## Homo sapiens Phosphatidylinositol 3-kinase catalytic subunit type 3 (PIK3C3) (entries 1 to 255 of 510)

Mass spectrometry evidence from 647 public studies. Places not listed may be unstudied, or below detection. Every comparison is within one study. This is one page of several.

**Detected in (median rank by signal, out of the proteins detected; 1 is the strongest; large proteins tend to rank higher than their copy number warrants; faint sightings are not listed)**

NCI-H2030 cells  rank 61 of 6200 (1 study)
SK-MEL-2 cells  rank 67 of 6600 (1 study)
A375R cells  rank 660 of 5600 (1 study)
TEX cells  rank 820 of 6800 (1 study)
KM12SM cells  rank 860 of 6700 (1 study)
head and neck squamous cell carcinoma tumor  rank 1000 of 9200 (1 study)
OCI-Ly1 cells  rank 1000 of 7900 (1 study)
osteoblasts  rank 1000 of 7100 (1 study)
MDA-MB-231-LM2 cells  rank 920 of 5600 (1 study)
THP-1 macrophages (Homo sapiens with Vaccinia virus)  rank 1200 of 7200 (1 study)
iPSC-derived midbrain progenitor cells  rank 1200 of 6700 (1 study)
urothelial cells (Homo sapiens with BK polyomavirus)  rank 1300 of 7500 (1 study)
amnion  rank 670 of 2100 (1 study)
RC-K8 cells  rank 1300 of 7800 (1 study)
KM12C cells  rank 1200 of 6800 (1 study)
GSC456 glioblastoma stem cells  rank 1300 of 7000 (1 study)
urothelial cells  rank 1300 of 7500 (1 study)
epidermis of skin equivalent  rank 950 of 3700 (1 study)
synovial membrane  rank 1400 of 7000 (1 study)
U1 cells (Homo sapiens with Human immunodeficiency virus 1)  rank 1400 of 6400 (1 study)
LM2 cells  rank 1500 of 7400 (1 study)
MEL202 R625G-DEG cells  rank 1600 of 7900 (1 study)
prefrontal cortex  rank 1700 of 8500 (1 study)
KBM-7 cells  rank 1600 of 7500 (1 study)
kidney tubular epithelial cells  rank 1800 of 9200 (1 study)
cultured breast cell line  rank 1600 of 6900 (1 study)
myoblasts  rank 1200 of 3400 (1 study)
testis  rank 1500 of 5700 (1 study)
bone marrow mesenchymal stem cells  rank 1700 of 7100 (1 study)
giant cell tumor of bone cells  rank 1700 of 7000 (1 study)
HFFF-TERT fibroblasts (Homo sapiens with Human betaherpesvirus 5)  rank 1700 of 7000 (2 studies, 1600 to 1800)
HL-60 cells  rank 1500 of 5700 (3 studies, 1400 to 2800)
1BR3-hTERT cells  rank 1800 of 7400 (1 study)
coronary artery endothelial cells  rank 1400 of 4800 (1 study)
fibroblasts (Homo sapiens with Murine respirovirus)  rank 1800 of 7300 (1 study)
renal proximal tubular epithelial cells (Homo sapiens with BK polyomavirus)  rank 1800 of 7500 (1 study)
fibroblasts  rank 1800 of 7300 (3 studies, 1300 to 3500)
blood outgrowth endothelial cells  rank 1900 of 8300 (1 study)
LS174T cells  rank 1700 of 6000 (1 study)
renal proximal tubular epithelial cells  rank 1900 of 7500 (1 study)
lung endothelial cells  rank 2000 of 8500 (1 study)
dermal microvascular endothelial cells  rank 1800 of 6700 (2 studies, 1700 to 1900)
JJN-3 cells  rank 2000 of 8400 (1 study)
iPSC-derived neuronal cells  rank 1900 of 7600 (1 study)
osteosarcoma cells  rank 1900 of 7100 (1 study)
white matter  rank 1400 of 4000 (2 studies, 660 to 2200)
ovarian clear cell carcinoma cells  rank 1800 of 6100 (1 study)
T24 cells  rank 2000 of 7700 (2 studies, 1500 to 2500)
SK-BR-3 cells  rank 1700 of 5600 (1 study)
intestinal organoid monolayers (Homo sapiens with microbial community)  rank 1800 of 6300 (1 study)
HFFF-TERT fibroblasts (Homo sapiens with Vaccinia virus)  rank 1900 of 6900 (2 studies, 1800 to 2000)
cardiac endothelial cells  rank 2100 of 8400 (1 study)
NALM-6 cells  rank 2000 of 8100 (1 study)
HMy2.C1R cells  rank 2000 of 7700 (1 study)
brain endothelial cells  rank 2100 of 8500 (1 study)
liver endothelial cells  rank 2100 of 8400 (1 study)
aortic endothelial cells  rank 1800 of 6100 (2 studies, 1600 to 2000)
HFFF-TERT fibroblasts  rank 1900 of 6900 (2 studies, 1800 to 2100)
colorectal tumor  rank 2300 of 10000 (1 study)
low-grade serous ovarian cancer cells  rank 1400 of 3400 (1 study)
A673 cells  rank 1800 of 5900 (2 studies, 1600 to 2000)
T-ALL cells  rank 2000 of 7500 (1 study)
kidney endothelial cells  rank 2200 of 8500 (1 study)
cancer cell lines  rank 2000 of 6900 (2 studies, 1600 to 2500)
bone marrow plasma cells  rank 1900 of 5900 (1 study)
CA1 region of hippocampus  rank 1800 of 5300 (1 study)
iPSC-derived microglia  rank 2000 of 6700 (2 studies, 1600 to 2400)
retinal pigment epithelium  rank 2100 of 7100 (1 study)
iPSC-derived neural cells  rank 2300 of 8300 (1 study)
HCCLM3 cells  rank 1900 of 5800 (1 study)
NCI-H929 cells  rank 2300 of 8500 (1 study)
THP-1 macrophages  rank 1900 of 5500 (5 studies, 550 to 3200)
fibroblasts (Homo sapiens with Human betaherpesvirus 5)  rank 2100 of 6900 (1 study)
parietal cortex  rank 1600 of 3700 (1 study)
GP2d cells  rank 2000 of 6200 (1 study)
medulla oblongata  rank 1400 of 2900 (1 study)
SK-MEL-28 cells  rank 2700 of 11000 (1 study)
myoblasts (Homo sapiens with Zika virus)  rank 1500 of 3300 (1 study)
OPM-2 cells  rank 2400 of 8100 (1 study)
GAMG cells  rank 2200 of 6600 (1 study)
iPSC-derived macrophages  rank 2300 of 7200 (2 studies, 2200 to 2300)
HT-1080 cells  rank 2500 of 8500 (2 studies, 2200 to 2800)
cholangiocytes  rank 2300 of 7500 (1 study)
occipital cortex  rank 1700 of 3800 (1 study)
iPSC-derived retinal pigment epithelium  rank 2300 of 7600 (1 study)
lymphoma cell lines  rank 2600 of 9100 (1 study)
skin fibroblasts  rank 1900 of 5100 (4 studies, 1400 to 2500)
SUM159PT cells  rank 2100 of 6000 (4 studies, 890 to 2700)
peripheral blood mononuclear cells  rank 2100 of 6100 (4 studies, 1500 to 3900)
foreskin fibroblasts  rank 2300 of 7200 (1 study)
Calu-3 cells (Homo sapiens with Severe acute respiratory syndrome coronavirus 2)  rank 2400 of 7400 (4 studies, 1300 to 4200)
embryonic stem cells  rank 2400 of 7200 (5 studies, 1300 to 4000)
endothelial colony forming cells  rank 2500 of 8300 (1 study)
NCI-H838 cells  rank 1600 of 3100 (1 study)
NCI-H660 cells  rank 2700 of 9500 (1 study)
mesangial cells  rank 2300 of 6800 (1 study)
CD8+ T cells  rank 1500 of 2900 (1 study)
hippocampus  rank 2000 of 5000 (2 studies, 1800 to 2200)
temporal cortex  rank 2000 of 4800 (2 studies, 1700 to 2300)
hTERT RPE-1 cells  rank 2400 of 7100 (3 studies, 1800 to 3700)
TIG-3 cells  rank 2400 of 6700 (1 study)
MIA PaCa-2 cells  rank 2300 of 6500 (6 studies, 2000 to 3400)
NB1 cells  rank 2600 of 8300 (2 studies, 2000 to 3300)
glioma stem cells  rank 2400 of 7000 (3 studies, 2400 to 2500)
A549-hACE2 cells (Homo sapiens with Severe acute respiratory syndrome coronavirus 2)  rank 2400 of 6700 (1 study)
HFFF-TERT fibroblasts (Homo sapiens with human cytomegalovirus)  rank 2200 of 5800 (1 study)
U2OS cells  rank 2500 of 7500 (8 studies, middle half 2200 to 3200)
entorhinal cortex  rank 2000 of 4800 (1 study)
cultured cancer cells  rank 2700 of 8300 (1 study)
A549-hACE2 cells  rank 2400 of 6700 (1 study)
lung microvascular endothelial cells  rank 2000 of 4600 (1 study)
colon goblet cells  rank 2400 of 6800 (1 study)
lung  rank 2800 of 8800 (3 studies, 1300 to 3600)
colon organoids  rank 2600 of 7500 (1 study)
SEM cells  rank 2700 of 8100 (1 study)
H1299 cells  rank 2600 of 7500 (2 studies, 2400 to 2800)
tumor  rank 2400 of 6200 (1 study)
placenta barrier model  rank 2500 of 7000 (1 study)
HUVEC  rank 2600 of 7500 (4 studies, 2100 to 3400)
aortic smooth muscle cells  rank 2200 of 5300 (1 study)
pleura  rank 2300 of 5500 (1 study)
LS180 cells  rank 3200 of 11000 (1 study)
Kasumi-1 cells  rank 2100 of 4500 (3 studies, 1400 to 2800)
Ramos cells  rank 2500 of 6600 (3 studies, 2200 to 2600)
skeletal muscle fibers  rank 1800 of 3200 (1 study)
endothelial cells  rank 2100 of 4300 (1 study)
melanoma  rank 2700 of 7400 (2 studies, 1700 to 3700)
fibroblasts (Homo sapiens with human cytomegalovirus)  rank 2600 of 6600 (1 study)
synovial fibroblasts  rank 2400 of 6000 (1 study)
A549-ACE2 cells (Homo sapiens with Severe acute respiratory syndrome-related coronavirus)  rank 2400 of 5700 (1 study)
MV4-11 cells  rank 2600 of 6700 (5 studies, 2000 to 2900)
glioblastoma cells  rank 2700 of 7200 (3 studies, 2400 to 3000)
SNU-C5 cells (Homo sapiens with Escherichia coli)  rank 3000 of 9100 (1 study)
MCF10A cells  rank 2700 of 7300 (4 studies, 1000 to 3500)
A-498 cells  rank 2700 of 7400 (1 study)
dermal fibroblasts  rank 2500 of 5900 (5 studies, 1200 to 3600)
U-937 cells  rank 2500 of 6100 (4 studies, 2000 to 3500)
cancer-associated fibroblasts  rank 2600 of 6700 (2 studies, 1400 to 3900)
heart left ventricle  rank 2700 of 6800 (2 studies, 1800 to 3500)
SK-N-SH cells (Homo sapiens with Severe acute respiratory syndrome coronavirus 2)  rank 2200 of 4600 (1 study)
mesenchymal stem cells  rank 2600 of 6300 (3 studies, 1800 to 3100)
ARPE-19 cells  rank 2600 of 6600 (2 studies, 2600 to 2700)
cerebral organoids  rank 2800 of 7200 (4 studies, 1400 to 4000)
MOLM-13 cells  rank 2900 of 7600 (2 studies, 2600 to 3100)
SKOV3-IP1 cells  rank 2600 of 6300 (1 study)
kidney tubules  rank 2300 of 5000 (1 study)
lentoid bodies  rank 3100 of 8700 (1 study)
embryoid bodies  rank 2800 of 7200 (1 study)
neural stem cell spheroids  rank 1700 of 2600 (1 study)
HEL92.1.7 cells  rank 2500 of 5800 (1 study)
SNU-C5 cells  rank 3000 of 8000 (1 study)
MDA-MB-231 cells  rank 2500 of 5800 (20 studies, middle half 2300 to 3000)
LP-1 cells  rank 3000 of 8100 (1 study)
liver metastasis  rank 2800 of 7000 (1 study)
MNT-1 cells  rank 2500 of 5800 (2 studies, 1800 to 3300)
SET-2 cells  rank 2600 of 5900 (1 study)
HLE-B3 cells  rank 2300 of 4600 (1 study)
1321N1 cells  rank 3500 of 11000 (1 study)
cerebral cortex  rank 2500 of 5600 (3 studies, 2200 to 2900)
T-REx-293 cells  rank 2800 of 7100 (2 studies, 2500 to 3100)
SaOS-2 cells  rank 2800 of 7000 (1 study)
SCaBER cells  rank 2500 of 5400 (1 study)
A549-ACE2 cells (Homo sapiens with Severe acute respiratory syndrome coronavirus 2)  rank 2600 of 6000 (2 studies, 2400 to 2900)
COR-L24 cells  rank 3100 of 8500 (1 study)
chronic lymphocytic leukemia cells  rank 2100 of 3800 (3 studies, 2100 to 2900)
bone marrow mesenchymal stromal cells  rank 2400 of 4800 (2 studies, 2200 to 2500)
peripheral blood leukemia cells  rank 2600 of 5800 (1 study)
BT-549 cells  rank 2900 of 7200 (2 studies, 1600 to 4300)
monocyte-derived macrophages  rank 2600 of 5800 (4 studies, 1900 to 3500)
luminal progenitor cells  rank 2600 of 5800 (1 study)
iPSC-derived cardiomyocytes  rank 2700 of 6200 (3 studies, 1200 to 2800)
HEK293 cells  rank 2900 of 7100 (28 studies, middle half 2500 to 3600)
Flp-In 293 cells  rank 3000 of 7700 (1 study)
RS4;11 cells  rank 2600 of 5800 (1 study)
A549-ACE2 cells  rank 2700 of 6000 (2 studies, 2400 to 3000)
blood platelets  rank 2200 of 4100 (1 study)
MCF7 and T47D cells  rank 3000 of 7400 (1 study)
A375 cells  rank 2700 of 6100 (11 studies, middle half 2200 to 2900)
organotypic epidermis  rank 2800 of 6700 (1 study)
Flp-In T-REx 293 cells  rank 3200 of 8300 (1 study)
prostate cancer cells  rank 3200 of 8400 (2 studies, 1700 to 4700)
perirhinal cortex  rank 2400 of 4900 (1 study)
EA.hy926 cells  rank 3100 of 7900 (2 studies, 2500 to 3700)
HFFF2 cells  rank 2900 of 6700 (1 study)
adipocytes  rank 2000 of 3000 (1 study)
MEG-01 cells  rank 3000 of 7300 (2 studies, 2300 to 3800)
HFFF2 cells (Homo sapiens with Human betaherpesvirus 5)  rank 2900 of 6800 (1 study)
intermediate monocytes  rank 2300 of 4100 (1 study)
WM239A cells  rank 3000 of 7200 (1 study)
regulatory T cells  rank 2000 of 3100 (1 study)
T2 cells  rank 2500 of 4700 (1 study)
ME-1 cells  rank 2700 of 5800 (1 study)
SD-1 cells  rank 2700 of 5700 (1 study)
iPSC-derived astrocytes  rank 3000 of 6900 (3 studies, 710 to 3100)
iPSC-derived cardiac cells  rank 3000 of 6800 (1 study)
AC16 cells  rank 2900 of 6500 (2 studies, 2400 to 3400)
premotor cortex  rank 2200 of 3700 (1 study)
ES-2 cells  rank 2500 of 4800 (1 study)
soleus muscle  rank 2700 of 5800 (1 study)
MM.1S cells  rank 2800 of 5900 (7 studies, 1400 to 3700)
NCI-H1568 cells  rank 3100 of 7200 (1 study)
induced pluripotent stem cells  rank 3200 of 7700 (14 studies, middle half 2800 to 3600)
OCI-AML2 cells  rank 2600 of 5200 (2 studies, 2100 to 3100)
blood  rank 2100 of 3400 (1 study)
AML cells  rank 2800 of 5800 (4 studies, 1800 to 2800)
granulosa cells  rank 2700 of 5700 (1 study)
MDA-MB-468 cells  rank 3000 of 6700 (3 studies, 1200 to 4400)
cortical organoids  rank 2700 of 5400 (2 studies, 1900 to 3400)
HEK293A cells  rank 2400 of 4400 (1 study)
dermal lymphatic endothelial cells  rank 2500 of 4600 (1 study)
NIH:OVCAR-3 cells  rank 2600 of 4900 (1 study)
blood neutrophils  rank 2400 of 4400 (4 studies, 1400 to 2800)
SNU-423 cells  rank 3000 of 6600 (1 study)
LX-2 cells  rank 3100 of 7300 (2 studies)
OCI-AML5 cells  rank 2800 of 5900 (1 study)
SH-SY5Y cells  rank 3200 of 7500 (11 studies, middle half 2800 to 3500)
colon mucosa  rank 2600 of 4900 (1 study)
A549 cells (Homo sapiens with Influenza A virus)  rank 3400 of 8600 (3 studies, 1900 to 4100)
Ewing sarcoma cells  rank 3200 of 7300 (1 study)
pancreatic tumor  rank 3400 of 8200 (2 studies, 3300 to 3400)
451Lu cells  rank 2300 of 4000 (1 study)
induced neurons  rank 3200 of 7600 (3 studies, 2400 to 4200)
Jurkat cells  rank 3100 of 6800 (11 studies, middle half 2500 to 3600)
OVSAHO cells  rank 2600 of 5000 (1 study)
HMEC-1 cells  rank 2200 of 3300 (1 study)
PSN1 cells  rank 3500 of 8900 (1 study)
pancreatic stellate cells  rank 2400 of 4200 (1 study)
MRC-5 cells  rank 2200 of 3500 (1 study)
iPSC-derived cortical neurons  rank 2500 of 4600 (1 study)
liver sinusoidal endothelial cells  rank 3100 of 6800 (1 study)
HFF-1 cells  rank 2600 of 4700 (4 studies, 480 to 3400)
RPMI-8226 cells  rank 3000 of 6200 (2 studies, 2900 to 3000)
AML blasts  rank 2900 of 5800 (2 studies, 2300 to 3400)
QBI-293 cells  rank 3200 of 7000 (1 study)
Hs 578T cells  rank 2800 of 5500 (1 study)
A2780 cells  rank 3200 of 7300 (3 studies, 2600 to 3900)
K029A cells  rank 3100 of 6600 (1 study)
JHOC-5 cells  rank 3100 of 6900 (2 studies, 3100 to 3200)
pericytes  rank 3100 of 6500 (1 study)
iPSC-derived cardiomyocyte differentiation culture  rank 2500 of 4400 (1 study)
KMS-34 cells  rank 2600 of 4700 (1 study)
SIG-M5 cells  rank 2900 of 5800 (1 study)
THP-1 cells  rank 3000 of 6100 (10 studies, middle half 2800 to 3200)
HepG2 cells  rank 3400 of 7800 (11 studies, middle half 3000 to 3900)
neural stem cells  rank 3500 of 8400 (2 studies, 3300 to 3800)
HAP1 cells  rank 3300 of 7100 (9 studies, middle half 2500 to 3400)
K562 cells  rank 3200 of 7000 (15 studies, middle half 2500 to 3600)
brainstem  rank 2400 of 4000 (1 study)
RPTEC/TERT1 cells  rank 2400 of 4000 (1 study)
OCI-AML3 cells  rank 2800 of 5200 (2 studies, 2400 to 3200)
pancreatic cancer cells  rank 3200 of 7000 (2 studies, 2300 to 4200)
skin-derived mast cells  rank 2500 of 4100 (1 study)
CD4+ T cells  rank 3400 of 7700 (2 studies, 2600 to 4200)
cerebellum  rank 2400 of 3800 (1 study)
BT-474 cells  rank 3000 of 6100 (3 studies, 1400 to 4000)